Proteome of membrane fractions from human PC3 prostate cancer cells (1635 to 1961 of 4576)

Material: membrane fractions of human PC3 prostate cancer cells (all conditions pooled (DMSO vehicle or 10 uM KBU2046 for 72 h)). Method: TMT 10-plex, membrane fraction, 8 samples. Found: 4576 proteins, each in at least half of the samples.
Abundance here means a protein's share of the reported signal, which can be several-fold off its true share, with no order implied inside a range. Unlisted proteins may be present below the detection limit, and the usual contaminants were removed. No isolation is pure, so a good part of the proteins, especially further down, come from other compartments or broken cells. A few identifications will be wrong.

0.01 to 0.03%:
gene_name,protein,annotated_in
AAK1,AP2-associated protein kinase 1,cell membrane and membrane
ABCD1,ATP-binding cassette sub-family D member 1,peroxisome and mitochondrion
ABHD16A,Phosphatidylserine lipase ABHD16A,membrane
ACADS,"Short-chain specific acyl-CoA dehydrogenase, mitochondrial",mitochondrion
ACLY,ATP-citrate synthase,cytoplasm and cytosol
ACOT7,Cytosolic acyl coenzyme A thioester hydrolase,cytoplasm and cytosol
ACP2,Lysosomal acid phosphatase,lysosome
ADGRG6,Adhesion G-protein coupled receptor G6,cell membrane
ADK,Adenosine kinase,nucleus and cytoplasm
AHCY,Adenosylhomocysteinase,cytoplasm and melanosome
AKAP8,A-kinase anchor protein 8,nucleus and nucleolus
ANKRD13A,Ankyrin repeat domain-containing protein 13A,cell membrane and late endosome
ANXA3,Annexin A3,
AP3B1,AP-3 complex subunit beta-1,cytoplasmic vesicle and clathrin-coated vesicle membrane
AP3S1,AP-3 complex subunit sigma-1,Golgi and cytoplasmic vesicle membrane
APLP2,Amyloid beta precursor like protein 2,cell membrane and nucleus
APOOL,MICOS complex subunit MIC27,mitochondrion
ARF6,ADP-ribosylation factor 6,cytoplasm and cytosol
ARFGAP1,ADP-ribosylation factor GTPase-activating protein 1,cytoplasm and Golgi
ARPC3,Actin-related protein 2/3 complex subunit 3,cytoplasm and cytoskeleton
ATP1B1,Sodium/potassium-transporting ATPase subunit beta-1,cell membrane and apical cell membrane
ATP5F1E,"ATP synthase F(1) complex subunit epsilon, mitochondrial",mitochondrion
ATP5IF1,"ATPase inhibitor, mitochondrial",mitochondrion
ATP9A,Probable phospholipid-transporting ATPase IIA,early endosome membrane and recycling endosome membrane
ATXN10,Ataxin-10,cytoplasm and perinuclear region
BAIAP2L1,BAR/IMD domain-containing adapter protein 2-like 1,cytoplasm and cytoskeleton
BCKDHA,"2-oxoisovalerate dehydrogenase subunit alpha, mitochondrial",mitochondrion
BCKDHB,"2-oxoisovalerate dehydrogenase subunit beta, mitochondrial",mitochondrion
BCKDK,Branched-chain alpha-ketoacid dehydrogenase kinase,mitochondrion
BICD2,Protein bicaudal D homolog 2,Golgi and cytoplasm
BMP2K,BMP-2-inducible protein kinase,nucleus
BMS1,Ribosome biogenesis protein BMS1 homolog,nucleus and nucleolus
BNIP1,Vesicle transport protein SEC20,endoplasmic reticulum and mitochondrion
BOP1,Ribosome biogenesis protein BOP1,nucleus and nucleolus
BTF3,Transcription factor BTF3,cytoplasm and nucleus
BUB3,Mitotic checkpoint protein BUB3,nucleus and chromosome
C11orf98,Uncharacterized protein C11orf98,
CAPN1,Calpain-1 catalytic subunit,cytoplasm and cell membrane
CAPNS1,Calpain small subunit 1,cytoplasm and cell membrane
CAPZA1,F-actin-capping protein subunit alpha-1,cytoplasm and cytoskeleton
CAST,Calpastatin,
CBX3,Chromobox protein homolog 3,nucleus
CCDC134,Coiled-coil domain-containing protein 134,endoplasmic reticulum and secreted
CCDC51,Mitochondrial potassium channel,mitochondrion
CCNY,Cyclin-Y,cell membrane and nucleus
CD151,CD151 antigen,cell membrane
CD274,Programmed cell death 1 ligand 1,cell membrane and early endosome membrane
CD99L2,CD99 antigen-like protein 2,cell membrane and cell junction
CDC37,Hsp90 co-chaperone Cdc37,cytoplasm
CDC73,Parafibromin,nucleus
CDH11,Cadherin-11,cell membrane
CDK1,Cyclin-dependent kinase 1,nucleus and cytoplasm
CDS1,Phosphatidate cytidylyltransferase 1,endoplasmic reticulum
CIT,Citron Rho-interacting kinase,cytoplasm
CLIC1,Chloride intracellular channel protein 1,nucleus and cytoplasm
CMC2,COX assembly mitochondrial protein 2 homolog,mitochondrion
CNNM3,Metal transporter CNNM3,cell membrane
CNPY4,Protein canopy homolog 4,secreted
COL13A1,Collagen alpha-1(XIII) chain,cell membrane and postsynaptic cell membrane
COX16,"Cytochrome c oxidase assembly protein COX16 homolog, mitochondrial",mitochondrion
CPNE1,Copine-1,nucleus and cytoplasm
CPNE3,Copine-3,nucleus and cytoplasm
CPQ,Carboxypeptidase Q,endoplasmic reticulum and Golgi
CTNNAL1,Alpha-catulin,cytoplasm and cytoskeleton
CTSB,Cathepsin B,lysosome and melanosome
CWC15,Spliceosome-associated protein CWC15 homolog,nucleus
CYB5R1,NADH-cytochrome b5 reductase 1,membrane
CYRIB,CYFIP-related Rac1 interactor B,membrane and mitochondrion
DCAKD,Dephospho-CoA kinase domain-containing protein,
DCXR,L-xylulose reductase,membrane
DDX47,Probable ATP-dependent RNA helicase DDX47,nucleus and nucleolus
DIP2B,Disco-interacting protein 2 homolog B,cell projection and dendrite
DLGAP4,Disks large-associated protein 4,membrane
DNAJB12,DnaJ homolog subfamily B member 12,endoplasmic reticulum and nucleus
DNAJC19,Mitochondrial import inner membrane translocase subunit TIM14,mitochondrion
EBNA1BP2,Probable rRNA-processing protein EBP2,nucleus and nucleolus
EIF2A,Eukaryotic translation initiation factor 2A,
EIF3I,Eukaryotic translation initiation factor 3 subunit I,cytoplasm
EIF6,Eukaryotic translation initiation factor 6,cytoplasm and nucleus
ELMOD2,ELMO domain-containing protein 2,
ELOA,Elongin-A,nucleus
ELOB,Elongin-B,nucleus
EMC3,ER membrane protein complex subunit 3,endoplasmic reticulum
ENAH,Protein enabled homolog,cytoplasm and cytoskeleton
EPB41,Protein 4.1,cytoplasm and cytoskeleton
EPHB4,Ephrin type-B receptor 4,cell membrane
EPHX2,Bifunctional epoxide hydrolase 2,cytoplasm and peroxisome
ERLEC1,Endoplasmic reticulum lectin 1,endoplasmic reticulum
ETF1,Eukaryotic peptide chain release factor subunit 1,cytoplasm
EXOG,"Nuclease EXOG, mitochondrial",mitochondrion
EXOSC6,Exosome complex component MTR3,cytoplasm and nucleus
EXT1,Exostosin-1,Golgi and endoplasmic reticulum
EXT2,Exostosin-2,Golgi and endoplasmic reticulum
FAM162A,Protein FAM162A,mitochondrion
FAM50A,Protein FAM50A,nucleus
FAM91A1,Protein FAM91A1,Golgi and cytoplasmic vesicle
FANCI,Fanconi anemia group I protein,nucleus and cytoplasm
FITM2,Acyl-coenzyme A diphosphatase FITM2,endoplasmic reticulum
FKBP15,FK506-binding protein 15,cytoplasm and cell projection
FLOT2,Flotillin-2,cell membrane and membrane
FMNL2,Formin-like protein 2,cytoplasm
FPGS,"Folylpolyglutamate synthase, mitochondrial",mitochondrion and cytoplasm
GAR1,H/ACA ribonucleoprotein complex subunit 1,nucleus and nucleolus
GBF1,Golgi-specific brefeldin A-resistance guanine nucleotide exchange factor 1,Golgi and endoplasmic reticulum
GDAP1,Ganglioside-induced differentiation-associated protein 1,mitochondrion and cytoplasm
GLB1,Beta-galactosidase,lysosome and cytoplasm
GLTP,Glycolipid transfer protein,cytoplasm
GNB2,Guanine nucleotide-binding protein G(I)/G(S)/G(T) subunit beta-2,cytoplasm and perinuclear region
GOSR2,Golgi SNAP receptor complex member 2,Golgi and endoplasmic reticulum
GPAT4,Glycerol-3-phosphate acyltransferase 4,endoplasmic reticulum
GPATCH4,G patch domain-containing protein 4,
GPATCH8,G patch domain-containing protein 8,
GPC4,Glypican-4,cell membrane and secreted
GPI,Glucose-6-phosphate isomerase,cytoplasm and secreted
GRPEL2,"GrpE protein homolog 2, mitochondrial",mitochondrion
GTF2H4,General transcription factor IIH subunit 4,nucleus
GXYLT1,Glucoside xylosyltransferase 1,membrane
H1-0,Histone H1.0,nucleus and chromosome
HDAC2,Histone deacetylase 2,nucleus and cytoplasm
HDHD3,Haloacid dehalogenase-like hydrolase domain-containing protein 3,
HELZ,Probable helicase with zinc finger domain,nucleus
HEXIM1,Protein HEXIM1,nucleus and cytoplasm
HIP1R,Huntingtin-interacting protein 1-related protein,cytoplasm and perinuclear region
HLA-E,"HLA class I histocompatibility antigen, alpha chain E",cell membrane and Golgi
HRAS,GTPase HRas,cell membrane and Golgi
HSCB,Iron-sulfur cluster co-chaperone protein HscB,cytoplasm and mitochondrion
HSD17B2,17-beta-hydroxysteroid dehydrogenase type 2,endoplasmic reticulum
HTRA2,"Serine protease HTRA2, mitochondrial",mitochondrion and endoplasmic reticulum
IDH1,Isocitrate dehydrogenase [NADP] cytoplasmic,cytoplasm and cytosol
IL6ST,Interleukin-6 receptor subunit beta,cell membrane and secreted
INF2,Inverted formin-2,cytoplasm and perinuclear region
INTS13,Integrator complex subunit 13,nucleus and cytoplasm
INTS7,Integrator complex subunit 7,nucleus and chromosome
JAK1,Tyrosine-protein kinase JAK1,endomembrane system
JPH1,Junctophilin-1,cell membrane and endoplasmic reticulum
KRI1,Protein KRI1 homolog,
LAMB2,Laminin subunit beta-2,secreted and extracellular space
LIN7C,Protein lin-7 homolog C,cell membrane and basolateral cell membrane
LMF2,Lipase maturation factor 2,endoplasmic reticulum
LMNB2,Lamin-B2,nucleus
LYAR,Cell growth-regulating nucleolar protein,nucleus and nucleolus
MALSU1,Mitochondrial assembly of ribosomal large subunit protein 1,mitochondrion
MCCC1,"Methylcrotonoyl-CoA carboxylase subunit alpha, mitochondrial",mitochondrion
MCUR1,Mitochondrial calcium uniporter regulator 1,mitochondrion
MGAT5,"Alpha-1,6-mannosylglycoprotein 6-beta-N-acetylglucosaminyltransferase A",Golgi and secreted
MOSPD1,Motile sperm domain-containing protein 1,endoplasmic reticulum and Golgi
MOSPD2,Motile sperm domain-containing protein 2,endoplasmic reticulum
MPHOSPH10,U3 small nucleolar ribonucleoprotein protein MPP10,nucleus and nucleolus
MRPL11,Large ribosomal subunit protein uL11m,mitochondrion
MRPL13,Large ribosomal subunit protein uL13m,mitochondrion
MRPL18,Large ribosomal subunit protein uL18m,mitochondrion
MRPL28,Large ribosomal subunit protein bL28m,mitochondrion
MRPL4,Large ribosomal subunit protein uL4m,mitochondrion
MRPL43,Large ribosomal subunit protein mL43,mitochondrion
MRPL49,Large ribosomal subunit protein mL49,mitochondrion
MRPL53,Large ribosomal subunit protein mL53,mitochondrion
MRPS23,Small ribosomal subunit protein mS23,mitochondrion
MRPS30,Large ribosomal subunit protein mL65,mitochondrion
MRPS6,Small ribosomal subunit protein bS6m,mitochondrion
MSI2,RNA-binding protein Musashi homolog 2,cytoplasm
MTCH2,Mitochondrial carrier homolog 2,mitochondrion
MTMR12,Myotubularin-related protein 12,cytoplasm and sarcoplasmic reticulum
MTX3,Metaxin-3,mitochondrion
MYO1E,Unconventional myosin-Ie,cytoplasm and cytoskeleton
NAA10,N-alpha-acetyltransferase 10,cytoplasm and nucleus
NACA,"Nascent polypeptide-associated complex subunit alpha, muscle-specific form",cytoplasm and nucleus
NAXE,NAD(P)H-hydrate epimerase,mitochondrion and secreted
NDUFAF1,"Complex I intermediate-associated protein 30, mitochondrial",mitochondrion
NDUFC2,NADH dehydrogenase [ubiquinone] 1 subunit C2,mitochondrion
NDUFS7,"NADH dehydrogenase [ubiquinone] iron-sulfur protein 7, mitochondrial",mitochondrion
NHERF2,Na(+)/H(+) exchange regulatory cofactor NHE-RF2,endomembrane system and nucleus
NIPSNAP2,Protein NipSnap homolog 2,mitochondrion
NKTR,NK-tumor recognition protein,cell membrane
NLRX1,NLR family member X1,mitochondrion
NOL9,Polynucleotide 5'-hydroxyl-kinase NOL9,nucleus and nucleolus
NOP16,Nucleolar protein 16,nucleus and nucleolus
NQO1,NAD(P)H dehydrogenase [quinone] 1,cytoplasm and cytosol
NUP37,Nucleoporin Nup37,chromosome and centromere
NUP50,Nuclear pore complex protein Nup50,nucleus and nuclear pore complex
NUP58,Nucleoporin p58/p45,nucleus and nuclear pore complex
NXF1,Nuclear RNA export factor 1,nucleus and nucleoplasm
OSBPL3,Oxysterol-binding protein-related protein 3,endoplasmic reticulum and cytoplasm
OXSM,"3-oxoacyl-[acyl-carrier-protein] synthase, mitochondrial",mitochondrion
PAF1,RNA polymerase II-associated factor 1 homolog,nucleus
PARN,Poly(A)-specific ribonuclease PARN,nucleus and cytoplasm
PCID2,PCI domain-containing protein 2,cytoplasm and nucleus
PDLIM7,PDZ and LIM domain protein 7,cytoplasm and cytoskeleton
PDS5B,Sister chromatid cohesion protein PDS5 homolog B,nucleus
PDZD8,PDZ domain-containing protein 8,endoplasmic reticulum
PET100,"Protein PET100 homolog, mitochondrial",membrane and mitochondrion
PEX3,Peroxisomal biogenesis factor 3,peroxisome
PGD,"6-phosphogluconate dehydrogenase, decarboxylating",cytoplasm
PGM5,Phosphoglucomutase-like protein 5,cell junction and adherens junction
PHGDH,D-3-phosphoglycerate dehydrogenase,
PHYH,"Phytanoyl-CoA dioxygenase, peroxisomal",peroxisome
PI4KA,Phosphatidylinositol 4-kinase alpha,cytoplasm and cell membrane
PIGK,GPI-anchor transamidase,endoplasmic reticulum
PIGS,GPI-anchor transamidase component PIGS,endoplasmic reticulum
PLAA,Phospholipase A-2-activating protein,nucleus and cytoplasm
PLD2,Phospholipase D2,cell membrane
PLXNA1,Plexin-A1,cell membrane
PML,Protein PML,nucleus and nucleoplasm
PNPO,Pyridoxine-5'-phosphate oxidase,
POFUT2,GDP-fucose protein O-fucosyltransferase 2,endoplasmic reticulum and Golgi
POLDIP3,Polymerase delta-interacting protein 3,nucleus and cytoplasm
POLG,DNA polymerase subunit gamma-1,mitochondrion
POMGNT1,"Protein O-linked-mannose beta-1,2-N-acetylglucosaminyltransferase 1",Golgi
POMGNT2,"Protein O-linked-mannose beta-1,4-N-acetylglucosaminyltransferase 2",endoplasmic reticulum
PRKACB,cAMP-dependent protein kinase catalytic subunit beta,cytoplasm and cell membrane
PRKCA,Protein kinase C alpha type,cytoplasm and cell membrane
PRKRA,Interferon-inducible double-stranded RNA-dependent protein kinase activator A,cytoplasm and perinuclear region
PSMA3,Proteasome subunit alpha type-3,cytoplasm and nucleus
PSMB3,Proteasome subunit beta type-3,cytoplasm and nucleus
PSMB4,Proteasome subunit beta type-4,cytoplasm and nucleus
PSMD11,26S proteasome non-ATPase regulatory subunit 11,nucleus and cytoplasm
PSME3,Proteasome activator complex subunit 3,nucleus and cytoplasm
PSPC1,Paraspeckle component 1,nucleus and nucleolus
PTP4A2,Protein tyrosine phosphatase type IVA 2,cell membrane and early endosome
PURB,Transcriptional regulator protein Pur-beta,nucleus
PXDN,Peroxidasin homolog,secreted and extracellular space
PYCR2,Pyrroline-5-carboxylate reductase 2,cytoplasm and mitochondrion
QKI,KH domain-containing RNA-binding protein QKI,nucleus and cytoplasm
QRSL1,"Glutamyl-tRNA(Gln) amidotransferase subunit A, mitochondrial",mitochondrion
RAC1,Ras-related C3 botulinum toxin substrate 1,cell membrane and melanosome
RAD23B,UV excision repair protein RAD23 homolog B,nucleus and cytoplasm
RAI14,Ankycorbin,cytoplasm and cytoskeleton
RALA,Ras-related protein Ral-A,cell membrane and cleavage furrow
RANBP6,Ran-binding protein 6,cytoplasm and nucleus
RAVER1,Ribonucleoprotein PTB-binding 1,nucleus and cytoplasm
RBM12,RNA-binding protein 12,nucleus
RBM12B,RNA-binding protein 12B,
RBM28,RNA-binding protein 28,nucleus and nucleolus
RCN3,Reticulocalbin-3,endoplasmic reticulum
REXO2,"Oligoribonuclease, mitochondrial",mitochondrion and cytoplasm
RNF20,E3 ubiquitin-protein ligase BRE1A,nucleus
RNMT,mRNA cap guanine-N(7) methyltransferase,nucleus
RP2,Protein XRP2,cell membrane and cell projection
RPL18,Large ribosomal subunit protein eL18,cytoplasm and cytosol
RPL18A,Large ribosomal subunit protein eL20,cytoplasm
RPL27,Large ribosomal subunit protein eL27,cytoplasm and cytosol
RPS15,Small ribosomal subunit protein uS19,cytoplasm
RPS6,Small ribosomal subunit protein eS6,cytoplasm and nucleus
RRM2,Ribonucleoside-diphosphate reductase subunit M2,cytoplasm and nucleus
RSRC1,Serine/Arginine-related protein 53,nucleus and cytoplasm
RUVBL2,RuvB-like 2,nucleus and nucleoplasm
S100A6,Protein S100-A6,nucleus and cytoplasm
SCAMP4,Secretory carrier-associated membrane protein 4,membrane
SDF2,Stromal cell-derived factor 2,secreted
SDF2L1,Stromal cell-derived factor 2-like protein 1,endoplasmic reticulum
SDHAF4,"Succinate dehydrogenase assembly factor 4, mitochondrial",mitochondrion
SEC61B,Protein transport protein Sec61 subunit beta,endoplasmic reticulum
SEMA7A,Semaphorin-7A,cell membrane
SET,Protein SET,cytoplasm and cytosol
SFN,14-3-3 protein sigma,cytoplasm and nucleus
SHOC2,Leucine-rich repeat protein SHOC-2,cytoplasm and nucleus
SIRPA,Tyrosine-protein phosphatase non-receptor type substrate 1,membrane
SKIC2,Superkiller complex protein 2,nucleus and cytoplasm
SLC12A6,Solute carrier family 12 member 6,cell membrane and basolateral cell membrane
SLC12A7,Solute carrier family 12 member 7,cell membrane
SLC20A1,Sodium-dependent phosphate transporter 1,cell membrane
SLC25A22,Mitochondrial glutamate carrier 1,mitochondrion
SLIT2,Slit homolog 2 protein,secreted
SNAP29,Synaptosomal-associated protein 29,cytoplasm and Golgi
SNAPC1,snRNA-activating protein complex subunit 1,nucleus
SNRNP70,U1 small nuclear ribonucleoprotein 70 kDa,nucleus and nucleoplasm
SNRPB2,U2 small nuclear ribonucleoprotein B'',nucleus
SNW1,SNW domain-containing protein 1,nucleus
SNX14,Sorting nexin-14,lysosome and late endosome membrane
SNX27,Sorting nexin-27,early endosome membrane and cytoplasm
SP100,Nuclear autoantigen Sp-100,nucleus and pml body
SPAG9,C-Jun-amino-terminal kinase-interacting protein 4,cytoplasm and perinuclear region
SPATS2L,SPATS2-like protein,cytoplasm and nucleus
SPRYD4,SPRY domain-containing protein 4,
SRSF10,Serine/arginine-rich splicing factor 10,nucleus and cytoplasm
SSR4,Translocon-associated protein subunit delta,endoplasmic reticulum
ST13,Hsc70-interacting protein,cytoplasm
STK24,Serine/threonine-protein kinase 24,cytoplasm and nucleus
STX18,Syntaxin-18,endoplasmic reticulum and Golgi
STX4,Syntaxin-4,cell membrane and cell projection
SUGT1,Protein SGT1 homolog,cytoplasm and nucleus
SYNM,Synemin,cytoplasm and cytoskeleton
SYNPO,Synaptopodin,cytoplasm and cytoskeleton
TAP1,Antigen peptide transporter 1,endoplasmic reticulum
TAP2,Antigen peptide transporter 2,endoplasmic reticulum
TAPBP,Tapasin,endoplasmic reticulum
TEX10,Testis-expressed protein 10,nucleus and nucleoplasm
TGM2,Protein-glutamine gamma-glutamyltransferase 2,cytoplasm and cytosol
TIA1,Cytotoxic granule associated RNA binding protein TIA1,nucleus and cytoplasm
TM9SF3,Transmembrane 9 superfamily member 3,membrane
TMEM165,Putative divalent cation/proton antiporter TMEM165,Golgi
TMEM230,Transmembrane protein 230,membrane and Golgi
TMEM33,Transmembrane protein 33,endoplasmic reticulum and melanosome
TMOD3,Tropomodulin-3,cytoplasm and cytoskeleton
TNPO1,Transportin-1,cytoplasm and nucleus
TOR3A,Torsin-3A,cytoplasm and endoplasmic reticulum
TP53RK,EKC/KEOPS complex subunit TP53RK,cytoplasm and nucleus
TPRG1L,Tumor protein p63-regulated gene 1-like protein,cytoplasmic vesicle and secretory vesicle
TRHDE,Thyrotropin-releasing hormone-degrading ectoenzyme,membrane
TRIP10,Cdc42-interacting protein 4,cytoplasm and cytoskeleton
TRMU,Mitochondrial tRNA-specific 2-thiouridylase 1,mitochondrion
TRPM4,Transient receptor potential cation channel subfamily M member 4,cell membrane and endoplasmic reticulum
TRPM7,Transient receptor potential cation channel subfamily M member 7,cell membrane and cytoplasmic vesicle membrane
TSG101,Tumor susceptibility gene 101 protein,cytoplasm and early endosome membrane
TTC13,Tetratricopeptide repeat protein 13,
TXLNA,Alpha-taxilin,
TXNL4A,Thioredoxin-like protein 4A,nucleus
UACA,Uveal autoantigen with coiled-coil domains and ankyrin repeats,nucleus and cytoplasm
UBE2L3,Ubiquitin-conjugating enzyme E2 L3,nucleus and cytoplasm
UBE2N,Ubiquitin-conjugating enzyme E2 N,nucleus and cytoplasm
UFD1,Ubiquitin recognition factor in ER-associated degradation protein 1,nucleus and cytoplasm
UGT8,2-hydroxyacylsphingosine 1-beta-galactosyltransferase,membrane and endoplasmic reticulum
UNC45A,Protein unc-45 homolog A,cytoplasm and perinuclear region
USE1,Vesicle transport protein USE1,endoplasmic reticulum
VAMP8,Vesicle-associated membrane protein 8,lysosome and early endosome membrane
VMA12,Vacuolar ATPase assembly protein VMA12,cytoplasmic vesicle and copi-coated vesicle membrane
VMA22,Vacuolar ATPase assembly protein VMA22,endosome and lysosome
VPS29,Vacuolar protein sorting-associated protein 29,cytoplasm and membrane
VPS4A,Vacuolar protein sorting-associated protein 4A,late endosome membrane and midbody
VPS4B,Vacuolar protein sorting-associated protein 4B,late endosome membrane
WASF2,Actin-binding protein WASF2,cytoplasm and cytoskeleton
WASHC5,WASH complex subunit 5,cytoplasm and cytosol
WDFY1,WD repeat and FYVE domain-containing protein 1,early endosome
YIPF3,Protein YIPF3,cell membrane and cytoplasm
YWHAG,14-3-3 protein gamma,cytoplasm and cytosol
ZC3H18,Zinc finger CCCH domain-containing protein 18,nucleus
ZDHHC5,Palmitoyltransferase ZDHHC5,cell membrane and synapse
ZYX,Zyxin,cytoplasm and cytoskeleton